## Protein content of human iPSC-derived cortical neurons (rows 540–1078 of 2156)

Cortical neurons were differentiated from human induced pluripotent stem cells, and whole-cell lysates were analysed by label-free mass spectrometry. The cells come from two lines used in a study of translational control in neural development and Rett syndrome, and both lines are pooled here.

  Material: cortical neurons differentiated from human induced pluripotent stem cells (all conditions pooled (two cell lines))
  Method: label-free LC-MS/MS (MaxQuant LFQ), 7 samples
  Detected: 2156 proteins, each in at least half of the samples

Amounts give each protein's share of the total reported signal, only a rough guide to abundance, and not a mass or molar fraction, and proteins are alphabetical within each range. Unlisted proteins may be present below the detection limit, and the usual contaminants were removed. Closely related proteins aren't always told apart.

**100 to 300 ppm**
AASDHPPT [Q9NRN7]; ABHD10 [Q9NUJ1]; ACIN1 [Q9UKV3]; ACOX1 [Q15067]; ACP1 [P24666]; ACSL3 [O95573]; ACTR2 [P61160]; ADD1 [P35611]; ADD2 [P35612]; ADH5 [P11766]; AKAP12 [Q02952]; AKR1A1 [P14550]; ALDH1A1 [P00352]; ALDH5A1 [P51649]; ALDH7A1 [P49419]; ALDOC [P09972]; AMPH [P49418]; ANK2 [Q01484]; ANXA1 [P04083]; ANXA6 [P08133]; AP3S1 [Q92572]; ARCN1 [P48444].
ARF4 [P18085]; ARL3 [P36405]; ARPC2 [O15144]; ATAD3A/ATAD3B [Q9NVI7]; ATIC [P31939]; ATP5F1D [P30049]; ATP5ME [P56385]; ATP5PF [P18859]; ATP6V0A1 [Q93050]; ATP6V0D1 [P61421]; ATP6V1G1 [O75348]; ATP6V1H [Q9UI12]; ATXN10 [Q9UBB4]; BANF1 [O75531]; C1QBP [Q07021]; CAPZA2 [P47755]; CARHSP1 [Q9Y2V2]; CASP7 [P55210]; CBX1 [P83916]; CBX5 [P45973]; CCAR2 [Q8N163]; CEP170 [Q5SW79].
CFL2 [Q9Y281]; CHD1 [O14646]; CKAP5 [Q14008]; CKMT1A [P12532]; CLTB [P09497]; CMAS [Q8NFW8]; CMPK1 [P30085]; CNN2 [Q99439]; CNN3 [Q15417]; CNP [P09543]; COPB2 [P35606]; COPG1 [Q9Y678]; COPS4 [Q9BT78]; CORO1A [P31146]; COX5B [P10606]; COX6B1 [P14854]; CPSF7 [Q8N684]; CRK [P46108]; CSNK2B [P67870]; CTBP1 [Q13363]; CTNNB1 [P35222]; CTNND1 [O60716].
CTSB [P07858]; CYB5R3 [P00387]; CYC1 [P08574]; CYCS [P99999]; CYFIP2 [Q96F07]; DARS1 [P14868]; DBI [P07108]; DBNL [Q9UJU6]; DCXR [Q7Z4W1]; DDAH1 [O94760]; DDB1 [Q16531]; DDOST [P39656]; DDX6 [P26196]; DECR1 [Q16698]; DHCR7 [Q9UBM7]; DNAJA1 [P31689]; DNAJA2 [O60884]; DNM1L [O00429]; DPP3 [Q9NY33]; DYNC1LI1 [Q9Y6G9]; ECHS1 [P30084]; EDIL3 [O43854].
EFTUD2 [Q15029]; EIF1AX/EIF1AY [P47813]; EIF3A [Q14152]; EIF3B [P55884]; EIF3F [O00303]; EIF3I [Q13347]; EIF4A2 [Q14240]; EIF4B [P23588]; EIF4E [P06730]; EIF4G1 [Q04637]; EIF4G2 [P78344]; EIF4H [Q15056]; EIF5 [P55010]; EIF6 [P56537]; ELAVL3 [Q14576]; ELAVL4 [P26378]; EPB41L1 [Q9H4G0]; EPM2AIP1 [Q7L775]; EPRS1 [P07814]; ERC1 [Q8IUD2]; ERP44 [Q9BS26]; ETF1 [P62495].
ETFA [P13804]; ETFB [P38117]; EWSR1 [Q01844]; EZR [P15311]; F8W031 (DUF3456 domain-containing protein); FARSB [Q9NSD9]; FAU [P62861]; FH [P07954]; FKBP3 [Q00688]; FTH1 [P02794]; FXR1 [P51114]; G3BP1 [Q13283]; GGH [Q92820]; GLG1 [Q92896]; GLOD4 [Q9HC38]; GMFB [P60983]; GNAQ [P50148]; GNG2 [P59768]; GRHPR [Q9UBQ7]; GSTA4 [O15217]; GSTM3 [P21266]; GTF2I [P78347].
H1-10 [Q92522]; HACD3 [Q9P035]; HADH [Q16836]; HADHA [P40939]; HADHB [P55084]; HNRNPF [P52597]; HNRNPH2 [P55795]; HNRNPUL1 [Q9BUJ2]; HPCAL1 [P37235]; HSDL1 [Q3SXM5]; HUWE1 [Q7Z6Z7]; IARS1 [P41252]; IDI1 [Q13907]; IGF2BP2 [Q9Y6M1]; IGF2BP3 [O00425]; IMPDH2 [P12268]; IPO7 [O95373]; IVD [P26440]; KHDRBS1 [Q07666]; KIF2A [O00139]; KIF5B [P33176]; KPNA4 [O00629].
KRAS/HRAS [P01116]; LAMP2 [P13473]; LARS1 [Q9P2J5]; LONP1 [P36776]; LRRC59 [Q96AG4]; LSM8 [O95777]; MACF1 [Q9UPN3]; MANF [P55145]; MAPRE2 [Q15555]; MARS1 [P56192]; MAT2A [P31153]; ME2 [P23368]; MEST [Q5EB52]; MGST3 [O14880]; MTHFD1 [P11586]; NARS1 [O43776]; NASP [P49321]; NCALD [P61601]; NID1 [P14543]; NNT [Q13423]; NOP56 [O00567]; NOP58 [Q9Y2X3].
NOVA2 [Q9UNW9]; NSFL1C [Q9UNZ2]; NUCB1 [Q02818]; NUDC [Q9Y266]; NUTF2 [P61970]; OAT [P04181]; OGA [O60502]; OPA1 [O60313]; PABPC4 [Q13310]; PABPN1/BCL2L2 [Q86U42]; PALM [O75781]; PCMT1 [P22061]; PDCD5 [O14737]; PDCD6 [O75340]; PDHB [P11177]; PEA15 [Q15121]; PFDN5 [Q99471]; PFDN6 [O15212]; PFKL [P17858]; PGM2L1 [Q6PCE3]; PHYHIPL [Q96FC7]; PLEC [Q15149].
PMPCA [Q10713]; PNN [Q9H307]; POR [P16435]; PPP2R2A [P63151]; PRCP [P42785]; PREP [P48147]; PREPL [Q4J6C6]; PRKACA [P17612]; PRKRA [O75569]; PRMT1 [Q99873]; PSAT1 [Q9Y617]; PSMA2 [P25787]; PSMA3 [P25788]; PSMA4 [P25789]; PSMA5 [P28066]; PSMB2 [P49721]; PSMB3 [P49720]; PSMB5 [P28074]; PSMB6 [P28072]; PSMC1 [P62191]; PSMD12 [O00232]; PSMD14 [O00487].
PSMD4 [P55036]; PSMD7 [P51665]; PTBP1 [P26599]; Q6ZTK2 (Putative uncharacterized protein LOC400499); QDPR [P09417]; RAB10 [P61026]; RAB18 [Q9NP72]; RAB39A [Q14964]; RAB5C [P51148]; RAD23B [P54727]; RAP1B/RAP1BL [P61224]; RARS1 [P54136]; RBBP4 [Q09028]; RBBP7 [Q16576]; RBM14 [Q96PK6]; RBM4 [Q9BWF3]; RCN1 [Q15293]; RO60 [P10155]; RPL10 [P27635]; RPL18A [Q02543]; RPL19 [P84098]; RPL23 [P62829].
RPL26/RPL26L1 [P61254]; RPL28 [P46779]; RPL32 [P62910]; RPL34 [P49207]; RPL35 [P42766]; RPL35A [P18077]; RPL38 [P63173]; RPS21 [P63220]; RPS23 [P62266]; RPS24 [P62847]; RPS27/RPS27L [P42677]; RPS28 [P62857]; SAE1 [Q9UBE0]; SARNP [P82979]; SEC22B [O75396]; SERBP1 [Q8NC51]; SF1 [Q15637]; SF3A1 [Q15459]; SF3A3 [Q12874]; SF3B1 [O75533]; SF3B2 [Q13435]; SGTA [O43765].
SH3BGRL3 [Q9H299]; SH3GL1 [Q99961]; SLC25A11 [Q02978]; SLC25A12 [O75746]; SLC25A4 [P12235]; SLC25A5 [P05141]; SLC3A2 [P08195]; SMARCA5 [O60264]; SMARCC1 [Q92922]; SNAP25 [P60880]; SNAP91 [O60641]; SNRPD2 [P62316]; SNU13 [P55769]; SNX3 [O60493]; SRP14 [P37108]; SRP9 [P49458]; SRSF10 [O75494]; SRSF9 [Q13242]; SSBP1 [Q04837]; STK10 [O94804]; STOML2 [Q9UJZ1]; STX7 [O15400].
SUB1 [P53999]; SUCLA2 [Q9P2R7]; SUPT16H [Q9Y5B9]; SV2A [Q7L0J3]; TAF15 [Q92804]; TAGLN [Q01995]; TAGLN2 [P37802]; TARS1 [P26639]; THRAP3 [Q9Y2W1]; TICAM2/TMED7 [Q86XR7]; TOMM70 [O94826]; TOP1 [P11387]; TOP2A [P11388]; TRA2A [Q13595]; TRIM2 [Q9C040]; TXNDC17 [Q9BRA2]; TXNDC5 [Q8NBS9]; TXNL1 [O43396]; TXNRD1 [Q16881]; U2AF1/U2AF1L4 [Q01081]; UBA2 [Q9UBT2]; UBAP2L [Q14157].
UBE2K [P61086]; UBE2L3 [P68036]; UBE2M [P61081]; UBQLN1 [Q9UMX0]; UBXN1 [Q04323]; UFM1 [P61960]; UGDH [O60701]; UGP2 [Q16851]; UQCRC2 [P22695]; UQCRFS1 [P47985]; UQCRH [P07919]; USP14 [P54578]; VAPA [Q9P0L0]; VARS1 [P26640]; VBP1 [P61758]; VCL [P18206]; WARS1 [P23381]; XPO1 [O14980]; YARS1 [P54577]; ZNF512 [Q96ME7]; ZNF765 [Q7L2R6].

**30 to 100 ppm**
ACADM [P11310]; ACAT1 [P24752]; ACP2 [P11117]; AHSA1 [O95433]; AIFM1 [O95831]; AKR1C1 [Q04828]; ALCAM [Q13740]; ALDH18A1 [P54886]; ANP32B [Q92688]; ANP32E [Q9BTT0]; AP2A1 [O95782]; API5 [Q9BZZ5]; ARF5 [P84085]; ARL6IP5 [O75915]; ARPC3 [O15145]; ARPC5 [O15511]; ATP5IF1 [Q9UII2]; ATP5MF [P56134]; ATP6V1D [Q9Y5K8]; ATP6V1F [Q16864]; B4DLN1 (Mitochondrial dicarboxylate carrier); BCLAF1 [Q9NYF8]; BLVRA [P53004]; BOLA2 [Q9H3K6]; BTF3L4 [Q96K17]; BUB3 [O43684]; BZW1 [Q7L1Q6]; BZW2 [Q9Y6E2].
CDC37 [Q16543]; CDH2 [P19022]; CELF1 [Q92879]; CHMP4B [Q9H444]; CLASP2 [O75122]; CLIP2 [Q9UDT6]; COPB1 [P53618]; COPG2 [Q9UBF2]; COPS3 [Q9UNS2]; COPS8 [Q99627]; COX4I1 [P13073]; CRKL [P46109]; CSDE1 [O75534]; CTNNA1 [P35221]; CTPS1 [P17812]; CTTN [Q14247]; CYB5B [O43169]; DCTN3 [O75935]; DHCR24 [Q15392]; DLAT [P10515]; DYNC1LI2 [O43237]; EIF1 [P41567]; EIF2S1 [P05198]; EIF2S3/EIF2S3B [P41091]; EIF3C/EIF3CL [Q99613]; EIF3J [O75822]; EIF3L [Q9Y262]; ELOC [Q15369].
ENOPH1 [Q9UHY7]; ERLIN2 [O94905]; ESD [P10768]; FAM98B [Q52LJ0]; FARSA [Q9Y285]; FBL [P22087]; FBLL1 [A6NHQ2]; FKBP2 [P26885]; G6PD [P11413]; GAA [P10253]; GCN1 [Q92616]; GDAP1 [Q8TB36]; GIT1 [Q9Y2X7]; GMPS [P49915]; GNAI1 [P63096]; GNL1 [P36915]; GPX1 [P07203]; GSN [P06396]; GSPT1/GSPT2 [P15170]; GSR [P00390]; GSS [P48637]; GSTO1 [P78417]; H1-3 [P16402]; H1-4/H1-1 [P10412]; HAGH [Q16775]; HDAC2 [Q92769]; HDLBP [Q00341]; HEXB [P07686].
HMGA2 [P52926]; HMGB2 [P26583]; HSD17B12 [Q53GQ0]; IPO9 [Q96P70]; JUP [P14923]; KARS1 [Q15046]; KIF21A [Q7Z4S6]; KPNA6 [O60684]; KTN1 [Q86UP2]; LARP1 [Q6PKG0]; LIN7C [Q9NUP9]; LRP1 [Q07954]; LRRC40 [Q9H9A6]; LSS [P48449]; LYPLA1 [O75608]; MAGOH/MAGOHB [P61326]; MAPK1 [P28482]; MCRIP1 [C9JLW8]; MOGS [Q13724]; MSH2 [P43246]; MSI1 [O43347]; MTCH2 [Q9Y6C9]; MYDGF [Q969H8]; MYG1 [Q9HB07]; MYO1B [O43795]; NANS [Q9NR45]; NAPA [P54920]; NDUFS1 [P28331].
NDUFS3 [O75489]; NEFL [P07196]; NOLC1 [Q14978]; NSDHL [Q15738]; OGFOD1 [Q8N543]; PCNA [P12004]; PCYOX1 [Q9UHG3]; PDAP1 [Q13442]; PDCD6IP [Q8WUM4]; PDHA1 [P08559]; PDXK [O00764]; PFDN1 [O60925]; PFDN4 [Q9NQP4]; PFKP [Q01813]; PLBD2 [Q8NHP8]; PPA2 [Q9H2U2]; PPID [Q08752]; PPP1CA [P62136]; PPP1R7 [Q15435]; PPT1 [P50897]; PRAF2 [O60831]; PRDX4 [Q13162]; PRPSAP2 [O60256]; PRR36 [Q9H6K5]; PSMB1 [P20618]; PSMB4 [P28070]; PSMD6 [Q15008]; PSMD8 [P48556].
PSME2 [Q9UL46]; PUF60 [Q9UHX1]; QPRT [Q15274]; RAB21 [Q9UL25]; RAB3C [Q96E17]; RANGAP1 [P46060]; RAP1GDS1 [P52306]; RBM3 [P98179]; RBM39 [Q14498]; RCC2 [Q9P258]; RDX [P35241]; RELCH [Q9P260]; RPL29 [P47914]; RPL31 [P62899]; RPL36 [Q9Y3U8]; RPL36A [P83881]; RPL37A [P61513]; RRM1 [P23921]; RTN3 [O95197]; SAFB [Q15424]; SARM1 [Q6SZW1]; SCP2 [P22307]; SDHA [P31040]; SEC31A [O94979]; SEPHS1 [P49903]; SEPTIN6 [Q14141]; SEPTIN9 [Q9UHD8]; SFXN3 [Q9BWM7].
SH3GL2 [Q99962]; SH3GLB2 [Q9NR46]; SMARCA4 [P51532]; SMG1 [Q96Q15]; SNRNP40 [Q96DI7]; SNRPA1 [P09661]; SNRPE [P62304]; SNRPG/SNRPGP15 [P62308]; SNX12 [Q9UMY4]; SRBD1 [Q8N5C6]; SRM [P19623]; SRP68 [Q9UHB9]; SRRM2 [Q9UQ35]; SRRT [Q9BXP5]; SRSF11 [Q05519]; SSR4 [P51571]; STK26/STK25 [Q9P289]; STT3A [P46977]; STX12 [Q86Y82]; STX1B [P61266]; SUGP2 [Q8IX01]; SUGT1 [Q9Y2Z0]; SYNE1 [Q8NF91]; SYT1 [P21579]; TERF2IP [Q9NYB0]; TFG [Q92734]; TIA1 [P31483]; TMED10 [P49755].
TMED9 [Q9BVK6]; TNPO1 [Q92973]; TPD52L2 [O43399]; TPP1 [O14773]; TPR [P12270]; TRAP1 [Q12931]; TSN [Q15631]; TUBB6 [Q9BUF5]; UBE2D3/UBE2D2 [P61077]; UBE2I [P63279]; UBQLN2 [Q9UHD9]; USP7 [Q93009]; VPS29 [Q9UBQ0]; VTA1 [Q9NP79].